Plasma metabolites in 129S1/SvImJ mice infected with Plasmodium chabaudi versus uninfected controls

Female 129S1/SvImJ mice were infected intraperitoneally with red blood cells carrying the rodent malaria parasite Plasmodium chabaudi, and controls received vehicle. Plasma was collected by cardiac puncture at daily time points during acute infection and analysed by untargeted GC/LC-MS metabolomics. The infected animals are pooled across days, so early mice with few parasites are combined with mice at peak disease.

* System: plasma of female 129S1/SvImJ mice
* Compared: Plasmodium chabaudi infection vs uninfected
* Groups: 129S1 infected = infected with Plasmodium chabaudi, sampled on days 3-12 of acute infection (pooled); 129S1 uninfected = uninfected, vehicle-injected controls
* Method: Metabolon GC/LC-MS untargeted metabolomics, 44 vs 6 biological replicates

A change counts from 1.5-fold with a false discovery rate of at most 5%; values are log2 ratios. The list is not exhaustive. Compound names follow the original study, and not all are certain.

Of 740 compounds tested, 2 were higher and none lower in “129S1 infected” than in “129S1 uninfected”.

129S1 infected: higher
* LacCer 18:1;O2/16:0 | +2.4, q=0.03
* Kynurenine | +1.6, q=0.04

Kynurenine is raised, consistent with interferon-driven breakdown of tryptophan by indoleamine 2,3-dioxygenase during infection. A lactosylceramide also rises. Because infected mice from all days are pooled, changes confined to peak infection are diluted.